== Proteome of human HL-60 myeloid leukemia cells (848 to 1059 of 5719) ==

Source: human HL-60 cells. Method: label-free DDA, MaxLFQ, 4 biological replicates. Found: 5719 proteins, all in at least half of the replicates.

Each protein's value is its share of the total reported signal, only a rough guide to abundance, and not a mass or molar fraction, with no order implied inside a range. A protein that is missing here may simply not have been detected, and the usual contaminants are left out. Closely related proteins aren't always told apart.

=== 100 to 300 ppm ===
ATP-binding cassette sub-family B member 10, mitochondrial (ABCB10) [Q9NRK6]; Low molecular weight phosphotyrosine protein phosphatase (ACP1) [P24666]; Actin-like protein 6A (ACTL6A) [O96019]; Actin-like protein 8 (ACTL8) [Q9H568]; Alpha-actinin-1 (ACTN1) [P12814]; ADP-dependent glucokinase (ADPGK) [Q9BRR6]; Adenylosuccinate synthetase isozyme 2 (ADSS2) [P30520]; Activator of 90 kDa heat shock protein ATPase homolog 1 (AHSA1) [O95433]; Aminoacyl tRNA synthase complex-interacting multifunctional protein 1 (AIMP1) [Q12904]; Aldo-keto reductase family 1 member A1 (AKR1A1) [P14550]; Succinate-semialdehyde dehydrogenase, mitochondrial (ALDH5A1) [P51649]; Annexin A1 (ANXA1) [P04083]; AP-1 complex subunit beta-1 (AP1B1) [Q10567]; Apoptosis inhibitor 5 (API5) [Q9BZZ5].
Coatomer subunit delta (ARCN1) [P48444]; ADP-ribosylation factor 4 (ARF4) [P18085]; Brefeldin A-inhibited guanine nucleotide-exchange protein 1 (ARFGEF1) [Q9Y6D6]; Rho GTPase-activating protein 1 (ARHGAP1) [Q07960]; Rho guanine nucleotide exchange factor 1 (ARHGEF1) [Q92888]; ATP synthase F(0) complex subunit e, mitochondrial (ATP5ME) [P56385]; ATP synthase F(0) complex subunit k, mitochondrial (ATP5MK) [Q96IX5]; V-type proton ATPase catalytic subunit A (ATP6V1A) [P38606]; Branched-chain-amino-acid aminotransferase, mitochondrial (BCAT2) [O15382]; BRCA2 and CDKN1A-interacting protein (BCCIP) [Q9P287]; Bcl-2-associated transcription factor 1 (BCLAF1) [Q9NYF8]; BH3-interacting domain death agonist (BID) [P55957]; BolA-like protein 2 (BOLA2) [Q9H3K6]; Ribosome biogenesis protein BOP1 (BOP1) [Q14137].
Transcription factor BTF3 (BTF3) [P20290]; Tyrosine-protein kinase BTK (BTK) [Q06187]; Calpain-1 catalytic subunit (CAPN1) [P07384]; F-actin-capping protein subunit alpha-2 (CAPZA2) [P47755]; Cell division cycle and apoptosis regulator protein 1 (CCAR1) [Q8IX12]; Hsp90 co-chaperone Cdc37 (CDC37) [Q16543]; Cell division cycle 5-like protein (CDC5L) [Q99459]; CCAAT/enhancer-binding protein zeta (CEBPZ) [Q03701]; Chitinase domain-containing protein 1 (CHID1) [Q9BWS9]; Cysteine and histidine-rich domain-containing protein 1 (CHORDC1) [Q9UHD1]; CDGSH iron-sulfur domain-containing protein 2 (CISD2) [Q8N5K1]; Clathrin light chain A (CLTA) [P09496]; Clustered mitochondria protein homolog (CLUH) [O75153]; Protein canopy homolog 3 (CNPY3) [Q9BT09].
COMM domain-containing protein 2 (COMMD2) [Q86X83]; Cytochrome c oxidase subunit 6C (COX6C) [P09669]; Cleavage and polyadenylation specificity factor subunit 6 (CPSF6) [Q16630]; C-terminal-binding protein 1 (CTBP1) [Q13363]; dCTP pyrophosphatase 1 (DCTPP1) [Q9H773]; L-xylulose reductase (DCXR) [Q7Z4W1]; ATP-dependent RNA helicase DDX19A (DDX19A) [Q9NUU7]; ATP-dependent RNA helicase DHX30 (DHX30) [Q7L2E3]; DnaJ homolog subfamily C member 11 (DNAJC11) [Q9NVH1]; Dipeptidyl peptidase 3 (DPP3) [Q9NY33]; Enoyl-CoA delta isomerase 1, mitochondrial (ECI1) [P42126]; EH domain-containing protein 1 (EHD1) [Q9H4M9]; Eukaryotic translation initiation factor 3 subunit G (EIF3G) [O75821]; Eukaryotic translation initiation factor 3 subunit K (EIF3K) [Q9UBQ5].
Eukaryotic translation initiation factor 4E (EIF4E) [P06730]; Eukaryotic translation initiation factor 4H (EIF4H) [Q15056]; Elongin-B (ELOB) [Q15370]; Enhancer of rudimentary homolog (ERH) [P84090]; Exocyst complex component 4 (EXOC4) [Q96A65]; Exosome complex component 10 (EXOSC10) [Q01780]; Fanconi anemia group I protein (FANCI) [Q9NVI1]; Ubiquitin-like FUBI-ribosomal protein eS30 fusion protein (FAU) [P62861]; Farnesyl pyrophosphate synthase (FDPS) [P14324]; Ferritin light chain (FTL) [P02792]; Galactokinase (GALK1) [P51570]; Gamma-glutamyl hydrolase (GGH) [Q92820]; Growth factor receptor-bound protein 2 (GRB2) [P62993]; Histone H2AX (H2AX) [P16104].
Host cell factor 1 (HCFC1) [P51610]; Beta-hexosaminidase subunit alpha (HEXA) [P06865]; Signal peptide peptidase (HM13) [Q8TCT9]; Heme oxygenase 2 (HMOX2) [P30519]; Hypoxanthine-guanine phosphoribosyltransferase (HPRT1) [P00492]; 17S U2 SnRNP complex component HTATSF1 (HTATSF1) [O43719]; Isocitrate dehydrogenase [NADP] cytoplasmic (IDH1) [O75874]; Integrin beta-1 (ITGB1) [P05556]; Voltage-gated potassium channel subunit beta-2 (KCNAB2) [Q13303]; Importin subunit alpha-1 (KPNA2) [P52292]; Importin subunit alpha-4 (KPNA3) [O00505]; Galectin-1 (LGALS1) [P09382]; Lamin-B2 (LMNB2) [Q03252]; Leucine-rich repeat-containing protein 47 (LRRC47) [Q8N1G4].
Acyl-protein thioesterase 1 (LYPLA1) [O75608]; ADP-ribose glycohydrolase MACROD1 (MACROD1) [Q9BQ69]; Microtubule-associated protein (MAP4) [E7EVA0]; Mitogen-activated protein kinase 1 (MAPK1) [P28482]; Mitochondrial intermediate peptidase (MIPEP) [Q99797]; Proliferation marker protein Ki-67 (MKI67) [P46013]; MMS19 nucleotide excision repair protein homolog (MMS19) [Q96T76]; Myeloid cell nuclear differentiation antigen (MNDA) [P41218]; Double-strand break repair protein MRE11 (MRE11) [P49959]; Large ribosomal subunit protein mL37 (MRPL37) [Q9BZE1]; Large ribosomal subunit protein mL38 (MRPL38) [Q96DV4]; Small ribosomal subunit protein uS5m (MRPS5) [P82675]; mRNA turnover protein 4 homolog (MRTO4) [Q9UKD2]; Exosome RNA helicase MTR4 (MTREX) [P42285].
Metaxin-1 (MTX1) [Q13505]; Myosin regulatory light chain 12A (MYL12A) [P19105]; N-acetylneuraminate-9-phosphate synthase (NANS) [Q9NR45]; Nucleosome assembly protein 1-like 4 (NAP1L4) [Q99733]; Alpha-soluble NSF attachment protein (NAPA) [P54920]; Condensin complex subunit 1 (NCAPD2) [Q15021]; NADH dehydrogenase [ubiquinone] 1 alpha subcomplex subunit 10, mitochondrial (NDUFA10) [O95299]; NADH dehydrogenase [ubiquinone] 1 alpha subcomplex subunit 5 (NDUFA5) [Q16718]; NADH dehydrogenase [ubiquinone] 1 alpha subcomplex subunit 8 (NDUFA8) [P51970]; NADH dehydrogenase [ubiquinone] 1 alpha subcomplex subunit 9, mitochondrial (NDUFA9) [Q16795]; NADH dehydrogenase [ubiquinone] iron-sulfur protein 7, mitochondrial (NDUFS7) [O75251]; Cysteine desulfurase (NFS1) [Q9Y697]; Na(+)/H(+) exchange regulatory cofactor NHE-RF1 (NHERF1) [O14745]; Protein NipSnap homolog 3A (NIPSNAP3A) [Q9UFN0].
Nucleolar complex protein 2 homolog (NOC2L) [Q9Y3T9]; Cleavage and polyadenylation specificity factor subunit 5 (NUDT21) [O43809]; Nuclear pore complex protein Nup160 (NUP160) [Q12769]; Nuclear pore complex protein Nup50 (NUP50) [Q9UKX7]; Nuclear pore complex protein Nup85 (NUP85) [Q9BW27]; Nuclear transport factor 2 (NUTF2) [P61970]; OCIA domain-containing protein 1 (OCIAD1) [Q9NX40]; Polyadenylate-binding protein 2 (PABPN1/BCL2L2) [Q86U42]; Protein-L-isoaspartate(D-aspartate) O-methyltransferase (PCMT1) [P22061]; Membrane-associated progesterone receptor component 2 (PGRMC2) [O15173]; Presequence protease, mitochondrial (PITRM1) [Q5JRX3]; Pleckstrin (PLEK) [P08567]; Procollagen-lysine,2-oxoglutarate 5-dioxygenase 1 (PLOD1) [Q02809]; Pinin (PNN) [Q9H307].
Polymerase delta-interacting protein 2 (POLDIP2) [Q9Y2S7]; DNA-directed RNA polymerase II subunit RPB1 (POLR2A) [P24928]; Peptidyl-prolyl cis-trans isomerase D (PPID) [Q08752]; Protein phosphatase 1G (PPM1G) [O15355]; Serine/threonine-protein phosphatase 6 regulatory subunit 1 (PPP6R1) [Q9UPN7]; Prolyl endopeptidase (PREP) [P48147]; Protein kinase C delta type (PRKCD) [Q05655]; Protein arginine N-methyltransferase 5 (PRMT5) [O14744]; Protein PRRC2C (PRRC2C) [Q9Y520]; Proteasome subunit alpha type-2 (PSMA2) [P25787]; Proteasome subunit beta type-2 (PSMB2) [P49721]; Proteasome subunit beta type-7 (PSMB7) [Q99436]; Proteasome activator complex subunit 2 (PSME2) [Q9UL46]; Paraspeckle component 1 (PSPC1) [Q8WXF1].
Poly(U)-binding-splicing factor PUF60 (PUF60) [Q9UHX1]; Pumilio homolog 3 (PUM3) [Q15397]; Pyrroline-5-carboxylate reductase 1, mitochondrial (PYCR1) [P32322]; Pyrroline-5-carboxylate reductase 2 (PYCR2) [Q96C36]; UV excision repair protein RAD23 homolog B (RAD23B) [P54727]; RNA-binding protein 28 (RBM28) [Q9NW13]; Replication factor C subunit 2 (RFC2) [P35250]; Replication factor C subunit 4 (RFC4) [P35249]; Replication factor C subunit 5 (RFC5) [P40937]; Aminopeptidase B (RNPEP) [Q9H4A4]; Small ribosomal subunit protein eS24 (RPS24) [P62847]; Ribonucleoside-diphosphate reductase large subunit (RRM1) [P23921]; Reticulon-3 (RTN3) [O95197]; RNA transcription, translation and transport factor protein (RTRAF) [Q9Y224].
Histone deacetylase complex subunit SAP18 (SAP18) [O00422]; Small COPII coat GTPase SAR1A (SAR1A) [Q9NR31]; Serine--tRNA ligase, cytoplasmic (SARS1) [P49591]; Saccharopine dehydrogenase-like oxidoreductase (SCCPDH) [Q8NBX0]; Stromal cell-derived factor 2-like protein 1 (SDF2L1) [Q9HCN8]; Protein transport protein Sec31A (SEC31A) [O94979]; Protein sel-1 homolog 1 (SEL1L) [Q9UBV2]; S-phase kinase-associated protein 1 (SKP1) [P63208]; SWI/SNF-related matrix-associated actin-dependent regulator of chromatin subfamily A member 4 (SMARCA4) [P51532]; SWI/SNF complex subunit SMARCC1 (SMARCC1) [Q92922]; SWI/SNF complex subunit SMARCC2 (SMARCC2) [Q8TAQ2]; Structural maintenance of chromosomes protein 2 (SMC2) [O95347]; U1 small nuclear ribonucleoprotein A (SNRPA) [P09012]; U2 small nuclear ribonucleoprotein A' (SNRPA1) [P09661].
Small nuclear ribonucleoprotein-associated proteins B and B' (SNRPB/SNRPN) [P14678]; Small nuclear ribonucleoprotein Sm D3 (SNRPD3) [P62318]; Sorcin (SRI) [P30626]; Signal recognition particle 14 kDa protein (SRP14) [P37108]; Signal recognition particle 9 kDa protein (SRP9) [P49458]; Signal recognition particle receptor subunit alpha (SRPRA) [P08240]; Serine/arginine-rich splicing factor 9 (SRSF9) [Q13242]; Translocon-associated protein subunit gamma (SSR3) [Q9UNL2]; Signal transducer and activator of transcription 1-alpha/beta (STAT1) [P42224]; Serine/threonine-protein kinase 26 (STK26) [Q9P289]; Activated RNA polymerase II transcriptional coactivator p15 (SUB1) [P53999]; Protein SGT1 homolog (SUGT1) [Q9Y2Z0]; Sulfotransferase 1E1 (SULT1E1) [P49888]; SUN domain-containing protein 2 (SUN2) [Q9UH99].
ATP-dependent RNA helicase SUPV3L1, mitochondrial (SUPV3L1) [Q8IYB8]; Surfeit locus protein 4 (SURF4) [O15260]; Tyrosine-protein kinase SYK (SYK) [P43405]; TAR DNA-binding protein 43 (TARDBP) [Q13148]; Transcription elongation regulator 1 (TCERG1) [O14776]; THO complex subunit 3 (THOC3) [Q96J01]; Mitochondrial import inner membrane translocase subunit TIM50 (TIMM50) [Q3ZCQ8]; Transmembrane 9 superfamily member 2 (TM9SF2) [Q99805]; Transmembrane 9 superfamily member 3 (TM9SF3) [Q9HD45]; Transmembrane emp24 domain-containing protein 5 (TMED5) [Q9Y3A6]; Transportin-3 (TNPO3) [Q9Y5L0]; Mitochondrial import receptor subunit TOM22 homolog (TOMM22) [Q9NS69]; Tumor protein D54 (TPD52L2) [O43399]; tRNA methyltransferase 10 homolog C (TRMT10C) [Q7L0Y3].
Tubulin beta-8 chain (TUBB8/TUBB8B) [Q3ZCM7]; Twinfilin-2 (TWF2) [Q6IBS0]; SUMO-conjugating enzyme UBC9 (UBE2I) [P63279]; Nucleolar transcription factor 1 (UBTF) [P17480]; E3 ubiquitin-protein ligase UHRF1 (UHRF1) [Q96T88]; Cytochrome b-c1 complex subunit 7 (UQCRB) [P14927]; Cytochrome b-c1 complex subunit 8 (UQCRQ) [O14949]; Nucleolar pre-ribosomal-associated protein 1 (URB1) [O60287]; General vesicular transport factor p115 (USO1) [O60763]; Small subunit processome component 20 homolog (UTP20) [O75691]; Vacuolar protein sorting-associated protein 29 (VPS29) [Q9UBQ0]; Tryptophan--tRNA ligase, cytoplasmic (WARS1) [P23381]; WD repeat-containing protein 11 (WDR11) [Q9BZH6]; Ribosome biogenesis protein WDR12 (WDR12) [Q9GZL7].
Exportin-T (XPOT) [O43592]; 14-3-3 protein eta (YWHAH) [Q04917].